## PF3D7_1218600 (arginine--tRNA ligase), Plasmodium falciparum [Q8I5M2]

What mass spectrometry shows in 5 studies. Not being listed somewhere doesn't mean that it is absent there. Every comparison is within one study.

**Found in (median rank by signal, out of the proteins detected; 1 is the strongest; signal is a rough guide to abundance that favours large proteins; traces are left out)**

- asexual blood stage (Plasmodium falciparum with Homo sapiens) [no. 540 of 5900 (1 study)]
- stage V gametocytes [no. 350 of 2300 (1 study)]
- cultured cells [no. 830 of 3800 (2 studies, 770 to 890)]
- gametocytes [no. 1300 of 4300 (1 study)]
- cultured cells (Plasmodium falciparum with Homo sapiens) [no. 1100 of 2600 (1 study)]